**Proteins of pooled human cerebrospinal fluid without enrichment (Orbitrap Astral, 60 samples per day)**

Cerebrospinal fluid pooled from four healthy people was digested with a standard kit, without any step to deplete abundant proteins. Peptides were measured by data-independent acquisition on an Orbitrap Astral mass spectrometer with a short gradient. CSF is largely a filtrate of blood plasma, plus proteins secreted by the brain, choroid plexus and meninges.

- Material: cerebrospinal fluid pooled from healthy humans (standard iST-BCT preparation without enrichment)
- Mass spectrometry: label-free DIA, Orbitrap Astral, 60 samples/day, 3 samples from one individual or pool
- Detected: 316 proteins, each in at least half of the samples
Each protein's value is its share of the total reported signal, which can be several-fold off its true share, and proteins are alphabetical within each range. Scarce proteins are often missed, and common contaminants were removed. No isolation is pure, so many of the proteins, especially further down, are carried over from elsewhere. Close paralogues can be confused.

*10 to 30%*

| gene | description | known location |
| --- | --- | --- |
| ALB | Albumin | secreted |

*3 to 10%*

| gene | protein name | known location |
| --- | --- | --- |
| CST3 | Cystatin-C | secreted |
| IGHG1 | Immunoglobulin heavy constant gamma 1 | secreted and cell membrane |
| PTGDS | Prostaglandin-H2 D-isomerase | rough endoplasmic reticulum and nucleus |

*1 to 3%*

| symbol | protein name | known location |
| --- | --- | --- |
| AGT | Angiotensinogen | secreted |
| APOA2 | Apolipoprotein A-II | secreted |
| APOD | Apolipoprotein D | secreted |
| B2M | Beta-2-microglobulin | secreted and cell surface |
| CHGB | Secretogranin-1 | secreted |
| GSN | Gelsolin | cytoplasm and cytoskeleton |
| HPX | Hemopexin | secreted |
| IGHA1 | Immunoglobulin heavy constant alpha 1 | secreted and cell membrane |
| IGHG2 | Immunoglobulin heavy constant gamma 2 | secreted and cell membrane |
| IGHG3 | Immunoglobulin heavy constant gamma 3 | secreted and cell membrane |
| IGHG4 | Immunoglobulin heavy constant gamma 4 | secreted and cell membrane |
| IGKC | Immunoglobulin kappa constant | secreted and cell membrane |
| LGI1 | Leucine-rich glioma-inactivated protein 1 | secreted and synapse |
| ORM1 | Alpha-1-acid glycoprotein 1 | secreted |
| SERPINA1 | Alpha-1-antitrypsin | secreted and endoplasmic reticulum |
| SPARCL1 | SPARC-like protein 1 | secreted and extracellular space |
| TF | Serotransferrin | secreted |
| TTR | Transthyretin | secreted and cytoplasm |

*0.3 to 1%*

| gene | description | known location |
| --- | --- | --- |
| A1BG | Alpha-1B-glycoprotein | secreted |
| A2M | Alpha-2-macroglobulin | secreted |
| AHSG | Alpha-2-HS-glycoprotein | secreted |
| APLP1 | Amyloid beta precursor like protein 1 | cell membrane and cytoplasm |
| C3 | Complement C3 | secreted and cell surface |
| CFB | Complement factor B | secreted and cell surface |
| CHGA | Chromogranin-A | secreted and cytoplasmic vesicle |
| CLSTN1 | Calsyntenin-1 | postsynaptic cell membrane and endoplasmic reticulum |
| DKK3 | Dickkopf-related protein 3 | secreted |
| ECM1 | Extracellular matrix protein 1 | secreted and extracellular space |
| ENPP2 | Autotaxin | secreted |
| GC | Vitamin D-binding protein | secreted |
| IGLC2/IGLC3 | Immunoglobulin lambda constant 2 | secreted and cell membrane |
| IGLL5 | Immunoglobulin lambda-like polypeptide 5 | secreted |
| NBL1 | Neuroblastoma suppressor of tumorigenicity 1 | secreted |
| NRCAM | Neuronal cell adhesion molecule | cell membrane and cell projection |
| SCG3 | Secretogranin-3 | cytoplasmic vesicle and secretory vesicle |
| SERPINA3 | Alpha-1-antichymotrypsin | secreted |
| SERPINC1 | Antithrombin-III | secreted and extracellular space |
| SPP1 | Osteopontin | secreted |

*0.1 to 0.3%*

| gene | protein | known location |
| --- | --- | --- |
| AFM | Afamin | secreted |
| APOA4 | Apolipoprotein A-IV | secreted |
| APP | Amyloid-beta precursor protein | cell membrane and membrane |
| AZGP1 | Zinc-alpha-2-glycoprotein | secreted |
| B4GAT1 | Beta-1,4-glucuronyltransferase 1 | Golgi |
| C1S | Complement C1s subcomponent | secreted and cell surface |
| C4A | Complement C4-A | secreted and synapse |
| C7 | Complement component C7 | secreted and target cell membrane |
| CD14 | Monocyte differentiation antigen CD14 | cell membrane and secreted |
| CDH2 | Cadherin-2 | cell membrane and sarcolemma |
| CHL1 | Neural cell adhesion molecule L1-like protein | cell membrane and secreted |
| CNDP1 | Beta-Ala-His dipeptidase | secreted |
| CNTFR | Ciliary neurotrophic factor receptor subunit alpha | cell membrane |
| CNTN1 | Contactin-1 | cell membrane |
| CP | Ceruloplasmin | secreted |
| CPE | Carboxypeptidase E | cytoplasmic vesicle and secretory vesicle |
| CTSD | Cathepsin D | lysosome and melanosome |
| ECRG4 | Augurin | secreted and cytoplasm |
| FGG | Fibrinogen gamma chain | secreted |
| FN1 | Fibronectin | secreted and extracellular space |
| GM2A | Ganglioside GM2 activator | lysosome |
| HP | Haptoglobin | secreted |
| IGHV3-30/IGHV3-33/IGHV3-30-3/… | Immunoglobulin heavy variable 3-30 | secreted and cell membrane |
| IGHV3-7 | Immunoglobulin heavy variable 3-7 | secreted and cell membrane |
| KLK6 | Kallikrein-6 | secreted and nucleus |
| KNG1 | Kininogen-1 | secreted and extracellular space |
| LGALS3BP | Galectin-3-binding protein | secreted and extracellular space |
| LRG1 | Leucine-rich alpha-2-glycoprotein | secreted |
| LSAMP | Limbic system-associated membrane protein | cell membrane |
| LUM | Lumican | secreted and extracellular space |
| MAN1A1 | Mannosyl-oligosaccharide 1,2-alpha-mannosidase IA | Golgi |
| NCAM1 | Neural cell adhesion molecule 1 | cell membrane and secreted |
| NELL2 | Protein kinase C-binding protein NELL2 | secreted |
| NPC2 | NPC intracellular cholesterol transporter 2 | secreted and endoplasmic reticulum |
| NPTXR | Neuronal pentraxin receptor | membrane |
| NTM | Neurotrimin | cell membrane |
| OGN | Mimecan | secreted and extracellular space |
| ORM2 | Alpha-1-acid glycoprotein 2 | secreted |
| PAM | Peptidyl-glycine alpha-amidating monooxygenase | cytoplasmic vesicle and secretory vesicle membrane |
| PEBP1 | Phosphatidylethanolamine-binding protein 1 | cytoplasm |
| PENK | Proenkephalin-A | cytoplasmic vesicle and secretory vesicle |
| PRNP | Major prion protein | cell membrane and Golgi |
| PSAP | Prosaposin | lysosome and secreted |
| PTPRZ1 | Receptor-type tyrosine-protein phosphatase zeta | cell membrane and secreted |
| SCG2 | Secretogranin-2 | secreted |
| SCG5 | Neuroendocrine protein 7B2 | secreted |
| SERPIND1 | Heparin cofactor 2 |  |
| SERPINF2 | Alpha-2-antiplasmin | secreted |
| SERPING1 | Plasma protease C1 inhibitor | secreted |
| SIRPA | Tyrosine-protein phosphatase non-receptor type substrate 1 | membrane |
| SOD1 | Superoxide dismutase [Cu-Zn] | cytoplasm and nucleus |
| TMSB4X | Thymosin beta-4 | cytoplasm and cytoskeleton |
| VGF | Neurosecretory protein VGF | secreted and cytoplasmic vesicle |

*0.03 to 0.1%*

| gene | name | known location |
| --- | --- | --- |
| ACTB/ACTG1 | Actin, cytoplasmic 1 | cytoplasm and cytoskeleton |
| ALCAM | CD166 antigen | cell membrane and cell projection |
| ALDOA | Fructose-bisphosphate aldolase A | cytoplasm and myofibril |
| ALDOC | Fructose-bisphosphate aldolase C |  |
| APLP2 | Amyloid beta precursor like protein 2 | cell membrane and nucleus |
| APOC2 | Apolipoprotein C-II | secreted |
| ART3 | Ecto-ADP-ribosyltransferase 3 | cell membrane |
| ATP6AP2 | Renin receptor | endoplasmic reticulum and lysosome |
| BCAN | Brevican core protein | secreted and extracellular space |
| BPNT2 | Golgi-resident adenosine 3',5'-bisphosphate 3'-phosphatase | Golgi |
| CADM3 | Cell adhesion molecule 3 | cell membrane and cell junction |
| CALM1/CALM2/CALM3 | Calmodulin-1 | cytoplasm and cytoskeleton |
| CFHR2/CFHR1 | Complement factor H-related protein 2 | secreted |
| CFI | Complement factor I | secreted and extracellular space |
| CNTN2 | Contactin-2 | cell membrane |
| CPB2 | Carboxypeptidase B2 | secreted |
| CTSB | Cathepsin B | lysosome and melanosome |
| CTSL | Procathepsin L | lysosome and apical cell membrane |
| DAG1 | Dystroglycan 1 | secreted and extracellular space |
| DCN | Decorin | secreted and extracellular space |
| EFEMP1 | EGF-containing fibulin-like extracellular matrix protein 1 | secreted and extracellular space |
| EPHA4 | Ephrin type-A receptor 4 | cell membrane and cell projection |
| FAM3C | Protein FAM3C | secreted and cytoplasmic vesicle |
| GAS6 | Growth arrest-specific protein 6 | secreted |
| GPX3 | Glutathione peroxidase 3 | secreted |
| H2BC12/H2BC11/H2BC17/… | Histone H2B type 1-K | nucleus and chromosome |
| H4C1 | Histone H4 | nucleus and chromosome |
| HSPA8 | Heat shock cognate 71 kDa protein | cytoplasm and melanosome |
| IGF2 | Insulin-like growth factor 2 | secreted |
| IGHV3-15 | Immunoglobulin heavy variable 3-15 | secreted and cell membrane |
| ITIH1 | Inter-alpha-trypsin inhibitor heavy chain H1 | secreted |
| ITIH4 | Inter-alpha-trypsin inhibitor heavy chain H4 | secreted |
| KLKB1 | Plasma kallikrein | secreted |
| LDHB | L-lactate dehydrogenase B chain | cytoplasm and mitochondrion |
| LMAN2 | Vesicular integral-membrane protein VIP36 | endoplasmic reticulum and Golgi |
| LYNX1 | Ly-6/neurotoxin-like protein 1 | cell membrane and cell projection |
| MCAM | Cell surface glycoprotein MUC18 | membrane |
| MDH1 | Malate dehydrogenase, cytoplasmic | cytoplasm and cytosol |
| NCAM2 | Neural cell adhesion molecule 2 | cell membrane |
| NEGR1 | Neuronal growth regulator 1 | cell membrane |
| NFASC | Neurofascin | cell membrane and cell junction |
| NRXN3 | Neurexin-3 | presynaptic cell membrane |
| OMD | Osteomodulin | secreted and extracellular space |
| OPCML | Opioid-binding protein/cell adhesion molecule | cell membrane |
| PCSK1N | ProSAAS | secreted and Golgi |
| PEBP4 | Phosphatidylethanolamine-binding protein 4 | secreted |
| PON1 | Serum paraoxonase/arylesterase 1 | secreted and extracellular space |
| PROS1 | Vitamin K-dependent protein S | secreted |
| PTPRS | Receptor-type tyrosine-protein phosphatase S | cell membrane and cell projection |
| RELN | Reelin | secreted and extracellular space |
| SEMA7A | Semaphorin-7A | cell membrane |
| SERPINA6 | Corticosteroid-binding globulin | secreted |
| SOD3 | Extracellular superoxide dismutase [Cu-Zn] | secreted and extracellular space |
| SUSD5 | Sushi domain-containing protein 5 | membrane |
| TGFBI | Transforming growth factor-beta-induced protein ig-h3 | secreted and extracellular space |
| TGOLN2 | Trans-Golgi network integral membrane protein 2 | cell membrane and Golgi |
| THY1 | Thy-1 membrane glycoprotein | cell membrane |
| TIMP2 | Metalloproteinase inhibitor 2 | secreted |
| TPI1 | Triosephosphate isomerase | cytoplasm |
| UBB/UBC/RPS27A/… | Polyubiquitin-B | cytoplasm and nucleus |
| VCAN | Versican core protein | secreted and extracellular space |

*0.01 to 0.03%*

| gene name | protein | known location |
| --- | --- | --- |
| ABCA2 | ATP-binding cassette sub-family A member 2 | endosome membrane and lysosome |
| AGA | N(4)-(beta-N-acetylglucosaminyl)-L-asparaginase | lysosome |
| AMBP | Protein AMBP | secreted and endoplasmic reticulum |
| ATP6AP1 | V-type proton ATPase subunit S1 | endoplasmic reticulum and cytoplasmic vesicle |
| B4GALNT1 | Beta-1,4 N-acetylgalactosaminyltransferase 1 | Golgi |
| C16orf89 | UPF0764 protein C16orf89 | secreted |
| C5 | Complement C5 | secreted and target cell membrane |
| CACNA2D1 | Voltage-dependent calcium channel subunit alpha-2/delta-1 | membrane and cell membrane |
| CADM1 | Cell adhesion molecule 1 | cell membrane and synapse |
| CALR | Calreticulin | endoplasmic reticulum and cytoplasm |
| CD163 | Scavenger receptor cysteine-rich type 1 protein M130 | secreted and cell membrane |
| CD44 | CD44 antigen | cell membrane and cell projection |
| CD59 | CD59 glycoprotein | cell membrane and secreted |
| CD99L2 | CD99 antigen-like protein 2 | cell membrane and cell junction |
| CDH13 | Cadherin-13 | cell membrane and cytoplasm |
| CNTNAP2 | Contactin-associated protein-like 2 | membrane and cell projection |
| COLEC12 | Collectin-12 | membrane |
| CPQ | Carboxypeptidase Q | endoplasmic reticulum and Golgi |
| CSF1 | Macrophage colony-stimulating factor 1 | cell membrane and secreted |
| CTBS | Di-N-acetylchitobiase | lysosome |
| CTSH | Pro-cathepsin H | lysosome |
| CTSZ | Cathepsin Z | lysosome |
| CUTA | Protein CutA |  |
| EFNA1 | Ephrin-A1 | cell membrane and secreted |
| F13A1 | Coagulation factor XIII A chain | cytoplasm and secreted |
| F2 | Prothrombin | secreted and extracellular space |
| FAT2 | Protocadherin Fat 2 | cell membrane and cell junction |
| FCGBP | IgGFc-binding protein | secreted |
| FETUB | Fetuin-B | secreted |
| FGFR1 | Fibroblast growth factor receptor 1 | cell membrane and nucleus |
| FGFR3 | Fibroblast growth factor receptor 3 | cell membrane and cytoplasmic vesicle |
| FSTL1 | Follistatin-related protein 1 | secreted |
| GDA | Guanine deaminase |  |
| GDI1 | Rab GDP dissociation inhibitor alpha | cytoplasm and Golgi |
| GGH | Gamma-glutamyl hydrolase | secreted and extracellular space |
| GOLM1 | Golgi membrane protein 1 | Golgi |
| GOT1 | Aspartate aminotransferase, cytoplasmic | cytoplasm |
| GPR37L1 | G-protein coupled receptor 37-like 1 | cell membrane and cell projection |
| H2AC4/H2AZ1/H2AC11/… | Histone H2A type 1-B/E | nucleus and chromosome |
| HSPG2 | Basement membrane-specific heparan sulfate proteoglycan core protein | secreted and extracellular space |
| IGHM | Immunoglobulin heavy constant mu | secreted and cell membrane |
| IGHV3-72 | Immunoglobulin heavy variable 3-72 | secreted and cell membrane |
| IGLV7-46/IGLV7-43 | Immunoglobulin lambda variable 7-46 | secreted and cell membrane |
| IGSF8 | Immunoglobulin superfamily member 8 | cell membrane |
| IL1RAP | Interleukin-1 receptor accessory protein | cell membrane and secreted |
| IL6ST | Interleukin-6 receptor subunit beta | cell membrane and secreted |
| ITIH2 | Inter-alpha-trypsin inhibitor heavy chain H2 | secreted |
| ITIH3 | Inter-alpha-trypsin inhibitor heavy chain H3 | secreted |
| L1CAM | Neural cell adhesion molecule L1 | cell membrane and cell projection |
| LTBP4 | Latent-transforming growth factor beta-binding protein 4 | secreted and extracellular space |
| NCAN | Neurocan core protein | secreted |
| NEO1 | Neogenin | cell membrane |
| NRXN1 | Neurexin-1 | presynaptic cell membrane |
| NRXN2 | Neurexin-2 | presynaptic cell membrane |
| OMG | Oligodendrocyte-myelin glycoprotein | cell membrane |
| PCSK1 | Neuroendocrine convertase 1 | cytoplasmic vesicle and secretory vesicle |
| PGLYRP2 | N-acetylmuramoyl-L-alanine amidase | secreted and membrane |
| PLD3 | 5'-3' exonuclease PLD3 | endoplasmic reticulum and lysosome |
| PLXDC2 | Plexin domain-containing protein 2 | membrane |
| PON3 | Serum paraoxonase/lactonase 3 | secreted and extracellular space |
| PPIA | Peptidyl-prolyl cis-trans isomerase A | cytoplasm and secreted |
| PRDX1 | Peroxiredoxin-1 | cytoplasm and melanosome |
| PRKCSH | Glucosidase 2 subunit beta | endoplasmic reticulum |
| PSMA6 | Proteasome subunit alpha type-6 | cytoplasm and nucleus |
| PTPRD | Receptor-type tyrosine-protein phosphatase delta | membrane |
| QDPR | Dihydropteridine reductase |  |
| RNASET2 | Ribonuclease T2 | secreted and lysosome |
| SERPINA7 | Thyroxine-binding globulin | secreted |
| SERPINI1 | Neuroserpin | secreted and cytoplasmic vesicle |
| SOD2 | Superoxide dismutase [Mn], mitochondrial | mitochondrion |
| SPINT2 | Kunitz-type protease inhibitor 2 | cell membrane and cytoplasm |
| SPOCK1 | Testican-1 | secreted and extracellular space |
| TIMP1 | Metalloproteinase inhibitor 1 | secreted |
| TXN | Thioredoxin | nucleus and cytoplasm |
| VCAM1 | Vascular cell adhesion protein 1 | cell membrane and secreted |
| VSTM2A | V-set and transmembrane domain-containing protein 2A | secreted |
| YWHAB | 14-3-3 protein beta/alpha | cytoplasm and melanosome |
| YWHAZ | 14-3-3 protein zeta/delta | cytoplasm and melanosome |

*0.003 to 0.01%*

| symbol | description | known location |
| --- | --- | --- |
| ADAM22 | Disintegrin and metalloproteinase domain-containing protein 22 | cell membrane and cell projection |
| ADGRL3 | Adhesion G protein-coupled receptor L3 | cell membrane and postsynaptic cell membrane |
| AXL | Tyrosine-protein kinase receptor UFO | cell membrane |
| BTD | Biotinidase | secreted and extracellular space |
| C1RL | Complement C1r subcomponent-like protein | secreted |
| CA4 | Carbonic anhydrase 4 | cell membrane |
| CADM4 | Cell adhesion molecule 4 | membrane |
| CALB1 | Calbindin |  |
| CAMK2A | Calcium/calmodulin-dependent protein kinase type II subunit alpha | synapse and postsynaptic density |
| CD9 | CD9 antigen | cell membrane and membrane |
| CDH4 | Cadherin-4 | cell membrane |
| CDH5 | Cadherin-5 | cell junction and adherens junction |
| CDH6 | Cadherin-6 | cell membrane |
| CLSTN3 | Calsyntenin-3 | postsynaptic cell membrane and endoplasmic reticulum |
| CNTN4 | Contactin-4 | cell membrane and secreted |
| CNTNAP4 | Contactin-associated protein-like 4 | presynaptic cell membrane |
| CTSS | Cathepsin S | lysosome and secreted |
| DDAH1 | N(G),N(G)-dimethylarginine dimethylaminohydrolase 1 |  |
| EFCAB14 | EF-hand calcium-binding domain-containing protein 14 |  |
| EFNB2 | Ephrin-B2 | cell membrane and cell junction |
| ENO2 | Gamma-enolase | cytoplasm and cell membrane |
| ENPP5 | Ectonucleotide pyrophosphatase/phosphodiesterase family member 5 | secreted and membrane |
| EPDR1 | Mammalian ependymin-related protein 1 | lysosome and secreted |
| EPHA7 | Ephrin type-A receptor 7 | cell membrane |
| FAIM2 | Protein lifeguard 2 | cell membrane and membrane raft |
| FGFR2 | Fibroblast growth factor receptor 2 | cell membrane and Golgi |
| FMOD | Fibromodulin | secreted and extracellular space |
| FSTL4 | Follistatin-related protein 4 | secreted |
| FUCA2 | Plasma alpha-L-fucosidase | secreted |
| GALNT13 | Polypeptide N-acetylgalactosaminyltransferase 13 | Golgi |
| GALNT2 | Polypeptide N-acetylgalactosaminyltransferase 2 | Golgi and secreted |
| GMFB | Glia maturation factor beta |  |
| H1-4/H1-3/H1-2 | Histone H1.4 | nucleus and chromosome |
| HEXB | Beta-hexosaminidase subunit beta | lysosome and cytoplasmic vesicle |
| HSP90AB1 | Heat shock protein HSP 90-beta | cytoplasm and melanosome |
| HSP90B1 | Endoplasmin | endoplasmic reticulum and sarcoplasmic reticulum lumen |
| HSPA1A/HSPA1B/HSPA1L | Heat shock 70 kDa protein 1A | cytoplasm and nucleus |
| HYOU1 | Hypoxia up-regulated protein 1 | endoplasmic reticulum |
| IGKV4-1 | Immunoglobulin kappa variable 4-1 | secreted and cell membrane |
| IGSF21 | Immunoglobulin superfamily member 21 | postsynaptic cell membrane |
| LAMP1 | Lysosome-associated membrane glycoprotein 1 | lysosome and endosome membrane |
| LCAT | Phosphatidylcholine-sterol acyltransferase | secreted |
| LGALS1 | Galectin-1 | secreted and extracellular space |
| LRP1 | Prolow-density lipoprotein receptor-related protein 1 | cell membrane and membrane |
| LYVE1 | Lymphatic vessel endothelial hyaluronic acid receptor 1 | cell membrane |
| MARCKS | Myristoylated alanine-rich C-kinase substrate | cell membrane and cytoplasm |
| MASP1 | Mannan-binding lectin serine protease 1 | secreted |
| MEGF8 | Multiple epidermal growth factor-like domains protein 8 | membrane |
| MMRN2 | Multimerin-2 | secreted and extracellular space |
| NID2 | Nidogen-2 | secreted and extracellular space |
| NPTX2 | Neuronal pentraxin-2 | secreted |
| NSG1 | Neuronal vesicle trafficking-associated protein 1 | membrane and Golgi |
| NXPH4 | Neurexophilin-4 | secreted |
| PCDH9 | Protocadherin-9 | cell membrane |
| PFN1 | Profilin-1 | cytoplasm and cytoskeleton |
| PIK3IP1 | Phosphoinositide-3-kinase-interacting protein 1 | cell membrane |
| PRDX2 | Peroxiredoxin-2 | cytoplasm |
| PSMA2 | Proteasome subunit alpha type-2 | cytoplasm and nucleus |
| PSMA5 | Proteasome subunit alpha type-5 | cytoplasm and nucleus |
| PTPRN | Receptor-type tyrosine-protein phosphatase-like N | membrane and cytoplasmic vesicle |
| S100A6 | Protein S100-A6 | nucleus and cytoplasm |
| SDF4 | 45 kDa calcium-binding protein | Golgi and cytoplasm |
| SLITRK1 | SLIT and NTRK-like protein 1 | membrane and secreted |
| SULF2 | Extracellular sulfatase Sulf-2 | endoplasmic reticulum and Golgi |
| TGFBR3 | Transforming growth factor beta receptor type 3 | cell membrane and secreted |
| THBS4/COMP | Thrombospondin-4 | endoplasmic reticulum and sarcoplasmic reticulum |
| TPP1 | Tripeptidyl-peptidase 1 | lysosome and melanosome |
| YWHAE | 14-3-3 protein epsilon | nucleus and cytoplasm |

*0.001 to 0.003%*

| gene | protein name | known location |
| --- | --- | --- |
| CACHD1 | VWFA and cache domain-containing protein 1 | membrane |
| CBLN1 | Cerebellin-1 | secreted and postsynaptic cell membrane |
| CDH11 | Cadherin-11 | cell membrane |
| CLN5 | Bis(monoacylglycero)phosphate synthase CLN5 | lysosome and membrane |
| CNTN3 | Contactin-3 | cell membrane |
| CYCS | Cytochrome c | mitochondrion |
| F9 | Coagulation factor IX | secreted |
| GABARAPL2 | Gamma-aminobutyric acid receptor-associated protein-like 2 | cytoplasmic vesicle and autophagosome |
| IGHV3-49 | Immunoglobulin heavy variable 3-49 | secreted and cell membrane |
| LMAN1 | Protein ERGIC-53 | endoplasmic reticulum and Golgi |
| NENF | Neudesin | secreted and extracellular space |
| PCDH1 | Protocadherin-1 | cell junction and cell membrane |
| PLD4 | 5'-3' exonuclease PLD4 | endoplasmic reticulum and Golgi |
| PPIC | Peptidyl-prolyl cis-trans isomerase C | cytoplasm |

The most abundant proteins are plasma-derived albumin, immunoglobulins and transferrin, alongside brain-enriched CSF proteins such as cystatin C, prostaglandin-H2 D-isomerase (beta-trace) and transthyretin. Neuronal secreted and adhesion proteins such as secretogranins, chromogranin A, LGI1, NRCAM and contactin-1 are also detected.